BP2767 (UPF0434 protein BP2767), Bordetella pertussis

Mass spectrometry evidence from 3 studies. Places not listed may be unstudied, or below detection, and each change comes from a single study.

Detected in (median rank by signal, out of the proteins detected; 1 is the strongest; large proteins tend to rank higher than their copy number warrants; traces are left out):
  cultured cells — #1100 of 1700 (2 studies, 570 to 1600)

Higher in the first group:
  JN1 rplN 5'-UTR mutant vs wild type, in Bordetella pertussis Tohama I bacterial cells grown in Stainer-Scholte medium: 2.4x (n=3)

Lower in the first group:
  iron-depleted vs iron-replete medium, wild type, in Bordetella pertussis Tohama I cultured in Steiner-Scholte medium: quantified only in WT iron-replete (n=4)
  iron-depleted vs iron-replete medium, hfq mutant, in Bordetella pertussis Tohama I cultured in Steiner-Scholte medium: quantified only in hfq mutant iron-replete (n=4)